## NUP58, Nucleoporin 58, Chlorocebus sabaeus [A0A0D9RZI0]

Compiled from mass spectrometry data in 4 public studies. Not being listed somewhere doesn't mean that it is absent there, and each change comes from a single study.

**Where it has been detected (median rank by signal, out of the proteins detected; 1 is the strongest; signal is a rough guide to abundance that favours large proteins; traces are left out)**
* COS-7 cells; #2500 of 7900 (1 study)
* Vero E6 cells; #3100 of 6100 (1 study)
* Vero E6 cells (Chlorocebus sabaeus with Severe acute respiratory syndrome coronavirus 2); #2900 of 4400 (3 studies, 970 to 3000)